== Lipid species in plasma of chow-fed 129S1/SvImJ mice ==

Plasma from 129S1/SvImJ mice on standard chow was collected after a 2-hour fast. Lipids were extracted in isopropanol and measured by C8 reversed-phase LC-MS in positive ion mode, which detects phospholipids, sphingolipids, cholesteryl esters and glycerolipids.

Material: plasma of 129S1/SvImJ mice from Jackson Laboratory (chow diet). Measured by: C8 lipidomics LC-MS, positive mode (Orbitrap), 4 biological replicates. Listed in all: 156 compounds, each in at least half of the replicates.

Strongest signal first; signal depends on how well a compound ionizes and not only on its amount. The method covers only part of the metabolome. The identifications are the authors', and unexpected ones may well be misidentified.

LPC 16:0
PC 34:2
LPC 18:2
LPC 18:0
LPC 20:3
PC 36:2
PC 38:6
LPC 18:1
PC 36:4
CE 18:2
PC 34:1
PC 36:3
PC 38:4
PC 40:6
LPC 20:4
CE 20:4
LPC 22:6
TG 52:3
TG 54:4
PC 40:9
TG 52:4
CE 22:6
PC 16:0_20:4
CE 20:5
TG 52:2
TG 54:5
PC 36:1
PC 38:3
TG 56:8
TG 56:7
TG 54:3
TG 50:2
SM 18:1;O2/16:0
TG 50:3
TG 52:5
PC 32:0
LPC 16:1
CE 18:1
PC 34:3
TG 50:1
PC 38:2
SM 18:1;O2/22:0
TG 54:6
TG 54:7
LPE 16:0
PC P-34:1 or PC O-34:2
PC P-36:3 or PC O-36:4
CE 20:3
LPE 18:0
LPE 22:6
LPE 18:2
PC 34:0
TG 56:6
TG 54:2
TG 58:10
TG 58:8
TG 52:1
CE 18:3
PC 32:1
PC P-16:0/20:4 or PC O-16:1/20:4
TG 56:4
TG 50:4
TG 48:2
SM 18:1;O2/24:0
LPE 20:4
SM 18:1;O2/16:1
PE 38:6
TG 56:9
PC 40:10
LPC 14:0
PC P-34:1
TG 48:1
CE 16:1
LPE 18:1
PE P-38:6 or PE O-38:7
TG 58:7
SM 18:1;O2/18:0
PE 36:2
TG 48:0
TG 56:3
PE 38:4
CE 16:0
TG 52:6
PC P-38:6 or PC O-38:7
PC P-38:3 or PC O-38:4
PC P-36:1 or PC O-36:2
PC P-36:5
TG 58:11
TG 60:12
SM 18:1;O2/20:0
PC P-34:2 or PC O-34:3
TG 50:0
TG 54:8
PE P-40:6 or PE O-40:7
PC 32:2
PE 40:6
CE 22:5
PE 38:5
PC 36:0
TG 46:0
DG 36:3
MG 18:0
TG 48:3
PI 34:0
PC P-40:6 or PC O-40:7
TG 58:6
PE 36:3
PE P-36:4 or PE O-36:5
CE 22:4
PE 36:4
TG 56:2
DG 32:0
DG 34:2
PE P-38:4 or PE O-38:5
DG 36:2
PE P-44:12 or PE O-44:13
PS 34:0
TG 46:1
SM 18:1;O2/14:0
DG 36:4
DG 34:1
DG 36:0
PC P-38:5 or PC O-38:6
PC 30:0
PE P-38:5 or PE O-38:6
TG 44:0
PS 18:0_22:6
TG 52:0
Cer 18:1;O2/22:0
MG 16:1
TG 52:7
PC P-36:0 or PC O-36:1
DG 34:0
TG 46:2
Cer 18:1;O2/24:0
PE 34:0
PC 34:4
PE P-34:2 or PE O-34:3
PE 36:1
PE P-36:2 or PE O-36:3
TG 48:4
Cer 18:1;O2/24:1
DG 34:3
PE P-34:1 or PE O-34:2
TG 42:0
PS P-36:1 or PS O-36:2
SM 18:1;O2/18:2
PS P-36:0 or PS O-36:1
DG 36:1
Cer 18:1;O2/16:0
TG 46:3
DG 32:1
DG 30:0
DG 38:5
TG 44:1
TG 56:1

Lysophosphatidylcholine 16:0 leads, followed by PC 34:2 and lysophosphatidylcholines 18:2, 18:0 and 20:3, with cholesteryl linoleate and arachidonate the leading cholesteryl esters.